Title: mek-2, Dual specificity mitogen-activated protein kinase kinase mek-2 in Caenorhabditis elegans

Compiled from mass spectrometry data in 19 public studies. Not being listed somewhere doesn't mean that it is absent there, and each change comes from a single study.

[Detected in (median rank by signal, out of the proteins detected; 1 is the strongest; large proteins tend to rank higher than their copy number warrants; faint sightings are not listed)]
- L4 larva | rank 1300 of 6000 (1 study)
- young adult | rank 1500 of 5200 (2 studies, 1300 to 1600)
- dauer larva | rank 1300 of 3100 (1 study)
- embryo | rank 1000 of 1900 (1 study)
- larva | rank 1500 of 3300 (1 study)
- whole animal | rank 1900 of 5000 (3 studies, 1600 to 2300)
- whole organism | rank 2000 of 4500 (5 studies, 1300 to 3300)
- whole body | rank 2100 of 5200 (6 studies, 1600 to 2800)

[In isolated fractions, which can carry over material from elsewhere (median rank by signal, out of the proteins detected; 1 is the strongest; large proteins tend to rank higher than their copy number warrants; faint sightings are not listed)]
- whole-animal lysate, insoluble fraction | rank 540 of 2700 (1 study)
- L4 larva, mitochondria | rank 920 of 5900 (1 study)
- whole-animal lysate, soluble fraction | rank 1100 of 4000 (1 study)

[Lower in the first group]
- added Sip1 vs no added chaperone [soluble fraction of lysate from non-synchronized hsp-17 deletion Caenorhabditis elegans heated at 37 °C]: 1.5x (n=4)